## Axin interactor, dorsalization associated (AIDA) in Sus scrofa

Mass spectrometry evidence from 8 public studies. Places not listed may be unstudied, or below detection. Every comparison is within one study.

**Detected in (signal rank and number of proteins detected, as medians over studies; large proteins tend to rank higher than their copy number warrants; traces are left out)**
- oocytes: rank 320 of 1700 (1 study)
- pancreas: rank 2600 of 6500 (2 studies, 2000 to 3300)
- lung: rank 2700 of 4600 (1 study)
- lung: rank 3200 of 6100 (1 study)
- left atrium: rank 3300 of 5200 (1 study)
- right atrium: rank 3400 of 5200 (1 study)
- right ventricle: rank 3500 of 5000 (1 study)
- pancreatic ductal organoids: rank 5400 of 8300 (1 study)

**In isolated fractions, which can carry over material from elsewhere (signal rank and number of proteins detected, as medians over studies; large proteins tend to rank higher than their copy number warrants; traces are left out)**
- seminal plasma, extracellular vesicles: rank 280 of 1800 (1 study)